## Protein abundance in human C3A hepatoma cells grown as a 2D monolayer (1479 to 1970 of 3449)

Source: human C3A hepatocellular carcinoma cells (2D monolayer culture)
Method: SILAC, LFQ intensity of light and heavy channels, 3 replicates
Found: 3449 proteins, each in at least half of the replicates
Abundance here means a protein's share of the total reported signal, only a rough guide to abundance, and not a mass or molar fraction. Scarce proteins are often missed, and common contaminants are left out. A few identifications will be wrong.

MTX2 [O75431]: 0.015%; GGT1/GGT3P/GGT2P [P19440]: 0.015%; SACM1L [Q9NTJ5]: 0.015%; DDX56 [Q9NY93]: 0.015%; NDUFS7 [O75251]: 0.015%; U2AF1 [Q01081]: 0.015%; CD74 [P04233]: 0.015%; TFB1M [Q8WVM0]: 0.015%; CTSC [P53634]: 0.015%; RTCA [O00442]: 0.015%; TIAL1 [Q01085]: 0.014%; FAM136A [Q96C01]: 0.014%; STAU1 [O95793]: 0.014%; GSDME [O60443]: 0.014%; CDH1 [P12830]: 0.014%, detected in 2 of 3; TOP2B [Q02880]: 0.014%; MT-ATP8 [P03928]: 0.014%; PCCB [P05166]: 0.014%; UFL1 [O94874]: 0.014%; MAOA [P21397]: 0.014%; EIF4A2 [Q14240]: 0.014%; OGFR [Q9NZT2]: 0.014%; MRPL13 [Q9BYD1]: 0.014%; UQCC2 [Q9BRT2]: 0.014%; TCOF1 [Q13428]: 0.014%; FEN1 [P39748]: 0.014%; SLC27A2 [O14975]: 0.014%.
NDUFS4 [O43181]: 0.014%; PPT1 [P50897]: 0.014%; SPG7 [Q9UQ90]: 0.014%; VPS26A [O75436]: 0.014%; MRPL38 [Q96DV4]: 0.014%; RBM3 [P98179]: 0.014%; MRPS22 [P82650]: 0.014%; SEC23B [Q15437]: 0.014%; TGM2 [P21980]: 0.014%; HMGN1 [P05114]: 0.014%; CASP8 [Q14790]: 0.014%; SAMHD1 [Q9Y3Z3]: 0.014%; PDCD11 [Q14690]: 0.014%; SLC2A3/SLC2A14 [P11169]: 0.014%; ACTA2/ACTG2 [P62736]: 0.014%; PFDN4 [Q9NQP4]: 0.014%; RHOC [P08134]: 0.014%, detected in 2 of 3; SRSF10 [O75494]: 0.014%; GFM1 [Q96RP9]: 0.014%; SNRPB2 [P08579]: 0.014%; SRPRA [P08240]: 0.014%; RAB21 [Q9UL25]: 0.014%; EIF4H [Q15056]: 0.014%; BUB3 [O43684]: 0.014%; MTOR [P42345]: 0.014%; SPATS2L [Q9NUQ6]: 0.014%; TWF1 [Q12792]: 0.014%.
DHRS11 [Q6UWP2]: 0.014%; IDE [P14735]: 0.014%; FDFT1 [P37268]: 0.014%; ATXN2L [Q8WWM7]: 0.014%; AIFM2 [Q9BRQ8]: 0.014%; MAT2B [Q9NZL9]: 0.014%; WDR5 [P61964]: 0.014%; PLA2G12B [Q9BX93]: 0.014%, detected in 2 of 3; MAN2B1 [O00754]: 0.014%; SLC25A20 [O43772]: 0.014%; CLINT1 [Q14677]: 0.014%; AGK [Q53H12]: 0.014%; MCTS1 [Q9ULC4]: 0.014%; RANGAP1 [P46060]: 0.014%; DYNC1LI2 [O43237]: 0.014%; NDUFB9 [Q9Y6M9]: 0.014%; IPO7 [O95373]: 0.014%; RANBP3 [Q9H6Z4]: 0.014%; PSMB2 [P49721]: 0.014%; DDX6 [P26196]: 0.014%; SCARB2 [Q14108]: 0.014%; ACOT8 [O14734]: 0.014%; HDHD3 [Q9BSH5]: 0.014%; ATP6V0C [P27449]: 0.014%, detected in 2 of 3; MRPS17 [Q9Y2R5]: 0.014%; RPS27 [P42677]: 0.014%; SNX12 [Q9UMY4]: 0.014%.
MAN1A1 [P33908]: 0.014%; SAP18 [O00422]: 0.014%; SAR1B [Q9Y6B6]: 0.013%; ENOPH1 [Q9UHY7]: 0.013%, detected in 2 of 3; HSPB1 [P04792]: 0.013%; ALDH9A1 [P49189]: 0.013%; HUWE1 [Q7Z6Z7]: 0.013%; FAHD2A/FAHD2B [Q96GK7]: 0.013%; CSTF1 [Q05048]: 0.013%; MPC2 [O95563]: 0.013%; PLD3 [Q8IV08]: 0.013%; MRPS34 [P82930]: 0.013%; PTCD3 [Q96EY7]: 0.013%; CAST [P20810]: 0.013%; SKIC8 [Q9GZS3]: 0.013%; FUBP3 [Q96I24]: 0.013%; RRS1 [Q15050]: 0.013%; HSD17B2 [P37059]: 0.013%; RAB35 [Q15286]: 0.013%; CHMP1A [Q9HD42]: 0.013%; THEM6 [Q8WUY1]: 0.013%; NDUFA5 [Q16718]: 0.013%; NUP54 [Q7Z3B4]: 0.013%; STMN1 [P16949]: 0.013%; CYP4F2/CYP4F3 [P78329]: 0.013%, detected in 2 of 3; PDF [Q9HBH1]: 0.013%; GOLGA2 [Q08379]: 0.013%.
EPB41L2 [O43491]: 0.013%; MRPL37 [Q9BZE1]: 0.013%; MTREX [P42285]: 0.013%; TBRG4 [Q969Z0]: 0.013%; CSDE1 [O75534]: 0.013%; NUDT19 [A8MXV4]: 0.013%; KPNA3 [O00505]: 0.013%; AP3M1 [Q9Y2T2]: 0.013%; MRPL57 [Q9BQC6]: 0.013%; NAA15 [Q9BXJ9]: 0.013%; MSI2 [Q96DH6]: 0.013%; EBNA1BP2 [Q99848]: 0.013%; MRPL47 [Q9HD33]: 0.013%; ALDH16A1 [Q8IZ83]: 0.013%; HDAC2 [Q92769]: 0.013%; MTPN [P58546]: 0.013%; NAMPT [P43490]: 0.013%; MOB1A/MOB1B [Q9H8S9]: 0.013%; SELENBP1 [Q13228]: 0.013%; ADI1 [Q9BV57]: 0.013%; MRPL44 [Q9H9J2]: 0.013%; TIMM50 [Q3ZCQ8]: 0.013%; FMO5 [P49326]: 0.013%; RHOB [P62745]: 0.013%, detected in 2 of 3; MRPS21 [P82921]: 0.013%, detected in 2 of 3; FKBP5 [Q13451]: 0.013%; UBL5 [Q9BZL1]: 0.013%, detected in 2 of 3.
SP100 [P23497]: 0.013%; RCC2 [Q9P258]: 0.013%; HEXIM1 [O94992]: 0.013%; VPS4A [Q9UN37]: 0.013%; SEC24D [O94855]: 0.013%; MAVS [Q7Z434]: 0.013%; PPP2R5D [Q14738]: 0.013%; MRPS9 [P82933]: 0.013%; LUC7L2 [Q9Y383]: 0.013%; PDXP [Q96GD0]: 0.013%; HNRNPH2 [P55795]: 0.013%; VPS4B [O75351]: 0.013%; MRPL51 [Q4U2R6]: 0.013%; NDUFA12 [Q9UI09]: 0.013%; UROD [P06132]: 0.013%; NCBP1 [Q09161]: 0.013%; SEC11A [P67812]: 0.013%; QNG1 [Q5T6V5]: 0.013%; PAK1IP1 [Q9NWT1]: 0.013%; RANBP2 [P49792]: 0.013%; ATXN10 [Q9UBB4]: 0.013%; CEPT1 [Q9Y6K0]: 0.013%, detected in 2 of 3; MCFD2 [Q8NI22]: 0.013%, detected in 2 of 3; TOMM20 [Q15388]: 0.013%, detected in 2 of 3; PSME3 [P61289]: 0.013%; ARFIP1 [P53367]: 0.013%; COQ9 [O75208]: 0.013%.
PPID [Q08752]: 0.013%; ASGR2 [P07307]: 0.012%; MRPS2 [Q9Y399]: 0.012%; PGM2 [Q96G03]: 0.012%; NPC2 [P61916]: 0.012%; CLPP [Q16740]: 0.012%; PPCS [Q9HAB8]: 0.012%; RAE1 [P78406]: 0.012%; RAB8A [P61006]: 0.012%; SAMM50 [Q9Y512]: 0.012%; STAM [Q92783]: 0.012%; AK1 [P00568]: 0.012%; RBM28 [Q9NW13]: 0.012%; TOMM5 [Q8N4H5]: 0.012%; TP53I3 [Q53FA7]: 0.012%; EIF1 [P41567]: 0.012%; PHYHIPL [Q96FC7]: 0.012%; NDUFB4 [O95168]: 0.012%; SRP54 [P61011]: 0.012%; DIAPH1 [O60610]: 0.012%; YAP1 [P46937]: 0.012%; POLDIP3 [Q9BY77]: 0.012%; SUMF2 [Q8NBJ7]: 0.012%; BHMT [Q93088]: 0.012%; RPA1 [P27694]: 0.012%; HLA-C [P10321]: 0.012%; NDUFS5 [O43920]: 0.012%.
THYN1 [Q9P016]: 0.012%; NOC3L [Q8WTT2]: 0.012%; POLR2E [P19388]: 0.012%; NT5C2 [P49902]: 0.012%; CMTR1 [Q8N1G2]: 0.012%; LARS2 [Q15031]: 0.012%; G3BP2 [Q9UN86]: 0.012%; BOP1 [Q14137]: 0.012%; ATP6V0A1 [Q93050]: 0.012%; RAVER1 [Q8IY67]: 0.012%; CSNK2A2 [P19784]: 0.012%; ST6GAL1 [P15907]: 0.012%; DNPH1 [O43598]: 0.012%, detected in 2 of 3; GNA11 [P29992]: 0.012%; CSTF3 [Q12996]: 0.012%; USP39 [Q53GS9]: 0.012%; ARF5 [P84085]: 0.012%; TJP2 [Q9UDY2]: 0.012%; ARHGEF10L [Q9HCE6]: 0.012%; PRRC2A [P48634]: 0.012%; PKP3 [Q9Y446]: 0.012%; RETREG3 [Q86VR2]: 0.012%; CYP20A1 [Q6UW02]: 0.012%; UBE2D3 [P61077]: 0.012%; TM9SF2 [Q99805]: 0.012%; MRPS18A [Q9NVS2]: 0.012%; ITPR3 [Q14573]: 0.012%.
H3-3A [P84243]: 0.012%, detected in 2 of 3; MRPL21 [Q7Z2W9]: 0.012%; ATP6V1H [Q9UI12]: 0.012%; ACSS2 [Q9NR19]: 0.012%; CAP2 [P40123]: 0.012%; STX7 [O15400]: 0.012%; OS9 [Q13438]: 0.012%; MRPL39 [Q9NYK5]: 0.012%; CISD1 [Q9NZ45]: 0.012%; CUL3 [Q13618]: 0.012%; MAPRE2 [Q15555]: 0.012%; EXOSC3 [Q9NQT5]: 0.012%; MYO1D [O94832]: 0.012%; EPDR1 [Q9UM22]: 0.012%; GCLC [P48506]: 0.012%; SRSF9 [Q13242]: 0.012%; TUBG1/TUBG2 [P23258]: 0.012%; MTAP [Q13126]: 0.012%; NOC2L [Q9Y3T9]: 0.012%; SERPINB9 [P50453]: 0.012%; PACSIN3 [Q9UKS6]: 0.012%; MLYCD [O95822]: 0.012%, detected in 2 of 3; SEC24A [O95486]: 0.012%; NHLRC2 [Q8NBF2]: 0.012%; SAFB2 [Q14151]: 0.012%; MAIP1 [Q8WWC4]: 0.012%; LAMB1 [P07942]: 0.012%.
NDUFAF4 [Q9P032]: 0.012%; MPI [P34949]: 0.012%; MRPL16 [Q9NX20]: 0.012%; CROCC [Q5TZA2]: 0.012%, detected in 2 of 3; PRPSAP1 [Q14558]: 0.012%; GOSR2 [O14653]: 0.012%; PSMB8 [P28062]: 0.012%; EIF5 [P55010]: 0.012%; ATAD1 [Q8NBU5]: 0.012%; CARHSP1 [Q9Y2V2]: 0.012%; PELP1 [Q8IZL8]: 0.012%; ARPC1A [Q92747]: 0.012%; UBE2K [P61086]: 0.012%; TMED4 [Q7Z7H5]: 0.012%; UQCRQ [O14949]: 0.012%; MYG1 [Q9HB07]: 0.011%; VASP [P50552]: 0.011%; ARF6 [P62330]: 0.011%; ELOB [Q15370]: 0.011%; ADH6 [P28332]: 0.011%; CIRBP [Q14011]: 0.011%, detected in 2 of 3; CIAO1 [O76071]: 0.011%; DCTN3 [O75935]: 0.011%; FABP5 [Q01469]: 0.011%; OPA1 [O60313]: 0.011%; SF3B4 [Q15427]: 0.011%, detected in 2 of 3; MRPL43 [Q8N983]: 0.011%.
FKBP10 [Q96AY3]: 0.011%; HCFC1 [P51610]: 0.011%; OCIAD1 [Q9NX40]: 0.011%; GCC2 [Q8IWJ2]: 0.011%; BZW2 [Q9Y6E2]: 0.011%; BLVRB [P30043]: 0.011%; YLPM1 [P49750]: 0.011%; IMP4 [Q96G21]: 0.011%; NAA50 [Q9GZZ1]: 0.011%; PREB [Q9HCU5]: 0.011%; MRPL41 [Q8IXM3]: 0.011%; CYB5R1 [Q9UHQ9]: 0.011%; LSM3 [P62310]: 0.011%; FKBP2 [P26885]: 0.011%; UTP15 [Q8TED0]: 0.011%; GALK2 [Q01415]: 0.011%; MRPL53 [Q96EL3]: 0.011%; NOL6 [Q9H6R4]: 0.011%; RPF2 [Q9H7B2]: 0.011%; NOP14 [P78316]: 0.011%; DAP3 [P51398]: 0.011%; MRPS35 [P82673]: 0.011%; PDAP1 [Q13442]: 0.011%; ARFGAP1 [Q8N6T3]: 0.011%; NQO2 [P16083]: 0.011%; GET4 [Q7L5D6]: 0.011%; POLDIP2 [Q9Y2S7]: 0.011%.
MRPS33 [Q9Y291]: 0.011%; WDFY1 [Q8IWB7]: 0.011%; SRSF11 [Q05519]: 0.011%; UFD1 [Q92890]: 0.011%; LIMA1 [Q9UHB6]: 0.011%; CTNNBL1 [Q8WYA6]: 0.011%; TCEA3 [O75764]: 0.011%; NPC1 [O15118]: 0.011%; PITPNB [P48739]: 0.011%; LUC7L3 [O95232]: 0.011%; HDGFL2 [Q7Z4V5]: 0.011%; PHPT1 [Q9NRX4]: 0.011%; KLC1 [Q07866]: 0.011%; CNN3 [Q15417]: 0.011%; PLBD2 [Q8NHP8]: 0.011%; RMND1 [Q9NWS8]: 0.011%; IDH3G [P51553]: 0.011%; CENPV [Q7Z7K6]: 0.011%; SMAP [O00193]: 0.011%; RAB4A [P20338]: 0.011%; MRPS26 [Q9BYN8]: 0.011%; AKR1C2 [P52895]: 0.011%; PFN2 [P35080]: 0.011%; RRP1 [P56182]: 0.011%; SH3GL1 [Q99961]: 0.011%; GIPC2 [Q8TF65]: 0.011%; SEPHS1 [P49903]: 0.011%.
COPS6 [Q7L5N1]: 0.011%; DTD1 [Q8TEA8]: 0.011%; TFG [Q92734]: 0.011%; YIF1A [O95070]: 0.011%; RTN3 [O95197]: 0.011%; CCAR1 [Q8IX12]: 0.011%; CDK5RAP3 [Q96JB5]: 0.011%; XPOT [O43592]: 0.011%; GATAD2A [Q86YP4]: 0.011%; ITGA2 [P17301]: 0.011%; SEC63 [Q9UGP8]: 0.011%; MRPS14 [O60783]: 0.011%; UTP14A [Q9BVJ6]: 0.011%; LSM8 [O95777]: 0.011%; STAT3 [P40763]: 0.011%; RAB32 [Q13637]: 0.011%; SNX6 [Q9UNH7]: 0.011%; POLR1C [O15160]: 0.011%; NEDD8 [Q15843]: 0.011%; NHP2 [Q9NX24]: 0.011%; VAV2 [P52735]: 0.011%; REXO2 [Q9Y3B8]: 0.011%; D2HGDH [Q8N465]: 0.011%; CAD [P27708]: 0.011%; MRPL9 [Q9BYD2]: 0.011%; COPS3 [Q9UNS2]: 0.011%; ENSA [O43768]: 0.011%.
GMFB [P60983]: 0.011%; GPT2 [Q8TD30]: 0.01%; RECQL [P46063]: 0.01%; NIT2 [Q9NQR4]: 0.01%; NMNAT1 [Q9HAN9]: 0.01%; TXLNG [Q9NUQ3]: 0.01%, detected in 2 of 3; GPS1 [Q13098]: 0.01%; HMOX1 [P09601]: 0.01%; SFXN4 [Q6P4A7]: 0.01%; KPNA6 [O60684]: 0.01%; GTF2F1 [P35269]: 0.01%; DNAJA3 [Q96EY1]: 0.01%; CRK [P46108]: 0.01%; PIP4K2C [Q8TBX8]: 0.01%; RCN2 [Q14257]: 0.01%; SEL1L [Q9UBV2]: 0.01%; MMAB [Q96EY8]: 0.01%; HMGCS1 [Q01581]: 0.01%; CPS1 [P31327]: 0.01%; CKAP5 [Q14008]: 0.01%; CPNE3 [O75131]: 0.01%; MCAT [Q8IVS2]: 0.01%; USP10 [Q14694]: 0.01%; CLU [P10909]: 0.01%; APOOL [Q6UXV4]: 0.01%; PSMD5 [Q16401]: 0.01%; TAGLN [Q01995]: 0.01%.
UFC1 [Q9Y3C8]: 0.01%; COPS4 [Q9BT78]: 0.01%; MAP2K2 [P36507]: 0.01%; CXADR [P78310]: 0.01%; METAP1 [P53582]: 0.01%; CCDC6 [Q16204]: 0.01%; SDF2L1 [Q9HCN8]: 0.01%; DCTD [P32321]: 0.01%, detected in 2 of 3; APLP2 [Q06481]: 0.01%; AGXT [P21549]: 0.01%; DIS3 [Q9Y2L1]: 0.01%; DNAJC19 [Q96DA6]: 0.01%; SCAF4 [O95104]: 0.01%; NUP205 [Q92621]: 0.01%; GYG1 [P46976]: 0.01%; LSM5 [Q9Y4Y9]: 0.01%; POLR2B [P30876]: 0.01%; BCAS3 [Q9H6U6]: 0.01%, detected in 2 of 3; ANXA2/ANXA2P2 [P07355]: 0.01%; EMC7 [Q9NPA0]: 0.01%; TRMT112 [Q9UI30]: 0.01%; MRE11 [P49959]: 0.01%; UGT2B7 [P16662]: 0.01%; SMC3 [Q9UQE7]: 0.01%; HIGD1A [Q9Y241]: 0.01%, detected in 2 of 3; NIPSNAP2 [O75323]: 0.01%; TIMM8B [Q9Y5J9]: 0.0099%, detected in 2 of 3.
ACTR1B [P42025]: 0.0099%; NUP93 [Q8N1F7]: 0.0099%; CBS [P35520]: 0.0099%; CRKL [P46109]: 0.0099%; ARSB [P15848]: 0.0099%; ESF1 [Q9H501]: 0.0099%; HSPA4L [O95757]: 0.0098%; BYSL [Q13895]: 0.0098%; DDX42 [Q86XP3]: 0.0098%; TXLNA [P40222]: 0.0098%; EIF4G2 [P78344]: 0.0098%; PDE12 [Q6L8Q7]: 0.0098%; TRMU [O75648]: 0.0098%; IMPA1 [P29218]: 0.0098%; ITGA1 [P56199]: 0.0098%; TSR1 [Q2NL82]: 0.0098%; AMT [P48728]: 0.0098%; MRPS28 [Q9Y2Q9]: 0.0098%; PAH [P00439]: 0.0097%; MRPL55 [Q7Z7F7]: 0.0097%; BMS1 [Q14692]: 0.0097%; SLC7A5 [Q01650]: 0.0097%; MAK16 [Q9BXY0]: 0.0097%; GGCT [O75223]: 0.0097%; HEATR1 [Q9H583]: 0.0097%; RRP8 [O43159]: 0.0097%; FXN [Q16595]: 0.0097%.
TGOLN2 [O43493]: 0.0097%; NIFK [Q9BYG3]: 0.0097%; STXBP2 [Q15833]: 0.0097%; PSPC1 [Q8WXF1]: 0.0097%; TOR1AIP2 [Q8NFQ8]: 0.0096%; PAM16 [Q9Y3D7]: 0.0096%; CELF1 [Q92879]: 0.0096%; RAD50 [Q92878]: 0.0096%; FXR1 [P51114]: 0.0096%; KHK [P50053]: 0.0096%; YTHDC1 [Q96MU7]: 0.0096%; WBP11 [Q9Y2W2]: 0.0096%; TBL3 [Q12788]: 0.0096%; UBA6 [A0AVT1]: 0.0096%; LSS [P48449]: 0.0096%; LARP4 [Q71RC2]: 0.0095%; CEBPZ [Q03701]: 0.0095%; MICOS13 [Q5XKP0]: 0.0095%; CTCF [P49711]: 0.0095%; WDR3 [Q9UNX4]: 0.0095%; SLC25A22 [Q9H936]: 0.0095%; SUPV3L1 [Q8IYB8]: 0.0095%; TMOD3 [Q9NYL9]: 0.0095%; CLGN [O14967]: 0.0095%; TIGAR [Q9NQ88]: 0.0095%; WDR77 [Q9BQA1]: 0.0095%; CLYBL [Q8N0X4]: 0.0095%.
EMG1 [Q92979]: 0.0095%; AKAP1 [Q92667]: 0.0094%; RNMT [O43148]: 0.0094%; STAT1 [P42224]: 0.0094%; CNN2 [Q99439]: 0.0094%; PBXIP1 [Q96AQ6]: 0.0094%, detected in 2 of 3; FIS1 [Q9Y3D6]: 0.0093%; PRP4K [Q13523]: 0.0093%; KIF13B [Q9NQT8]: 0.0093%; PARN [O95453]: 0.0093%; TIMM10 [P62072]: 0.0093%; PAFAH1B1 [P43034]: 0.0093%; ARSA [P15289]: 0.0093%; ATP6V1C1 [P21283]: 0.0093%; HRAS [P01112]: 0.0093%; PFDN2 [Q9UHV9]: 0.0093%; CBX5 [P45973]: 0.0093%; ALG2 [Q9H553]: 0.0092%; DDX41 [Q9UJV9]: 0.0092%; PSMG1 [O95456]: 0.0092%; LIN7C [Q9NUP9]: 0.0092%; SON [P18583]: 0.0092%; MRPS18B [Q9Y676]: 0.0092%; RPL26L1 [Q9UNX3]: 0.0092%, detected in 2 of 3; TBCE [Q15813]: 0.0092%; PPAT [Q06203]: 0.0092%; LEMD2 [Q8NC56]: 0.0092%.
NUP155 [O75694]: 0.0092%; NUDT9 [Q9BW91]: 0.0091%; ALG5 [Q9Y673]: 0.0091%; RDH14 [Q9HBH5]: 0.0091%; CDC5L [Q99459]: 0.0091%; CLPX [O76031]: 0.0091%.